**Chlamydomonas reinhardtii Peptidase M11 gametolysin domain-containing protein (CHLRE_05g232600v5)**

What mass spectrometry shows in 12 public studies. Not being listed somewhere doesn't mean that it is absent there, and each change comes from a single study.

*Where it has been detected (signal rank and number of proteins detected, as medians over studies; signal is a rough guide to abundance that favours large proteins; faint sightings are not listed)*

  cultured cells  no. 1600 of 3200 (8 studies, middle half 1200 to 2900)

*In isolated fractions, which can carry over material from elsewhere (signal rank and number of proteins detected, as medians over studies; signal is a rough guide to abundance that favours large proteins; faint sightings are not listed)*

  culture medium  no. 61 of 450 (1 study)
  cultured cells, extracellular vesicles  no. 260 of 1400 (1 study)

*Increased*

  Chlamydomonas reinhardtii cells grown photoautotrophically in TP medium (strains CC-124, CC-125 and CC-4375 IFT46::YFP) | high light for 24 h vs normal light | 1.7× (n=12)
  Chlamydomonas reinhardtii CC-4349 cells grown photoautotrophically | very low CO2 (24 h) vs high CO2, in CP12 deletion mutant | 1.8× (n=6)

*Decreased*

  Chlamydomonas reinhardtii cells | stt7 knockout vs wild type | 2.1× (n=4)